# Protein SUP-1 (sup-1) in Caenorhabditis elegans [Q9XWU2]

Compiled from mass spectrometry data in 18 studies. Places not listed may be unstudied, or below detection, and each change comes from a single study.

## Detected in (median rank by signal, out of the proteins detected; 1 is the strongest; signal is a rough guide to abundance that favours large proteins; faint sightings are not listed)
  L4 larva	no. 520 of 6000 (1 study)
  whole body	no. 630 of 5200 (6 studies, 430 to 2900)
  dauer larva	no. 1300 of 3100 (1 study)
  whole organism	no. 1500 of 3800 (5 studies, 790 to 2300)
  whole animal	no. 2000 of 5500 (2 studies, 2000 to 2100)
  larva	no. 1700 of 3300 (1 study)
  young adult	no. 2400 of 5400 (1 study)

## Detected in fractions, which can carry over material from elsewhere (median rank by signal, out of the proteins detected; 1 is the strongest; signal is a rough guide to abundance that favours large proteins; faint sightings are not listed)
  L4 larva, mitochondria	no. 710 of 5900 (1 study)

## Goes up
  adult day 10 vs adult day 1 — single whole adult Caenorhabditis elegans worms — quantified only in Day 10 (n=10)
  mobility class C vs mobility class B — single whole aged Caenorhabditis elegans worms — 1.9x (n=10)

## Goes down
  added Sip1 vs no added chaperone — insoluble fraction of lysate from non-synchronized hsp-17 deletion Caenorhabditis elegans heated at 37 °C — 2.1x (n=4)

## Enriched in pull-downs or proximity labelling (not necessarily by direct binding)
  SUTU-7::TurboID pull-down in maco-1 mutant vs SEC-61.B TurboID control — streptavidin pull-downs of biotinylated proteins from whole L4/young adult Caenorhabditis elegans MP3 strain — 2.3x (n=3)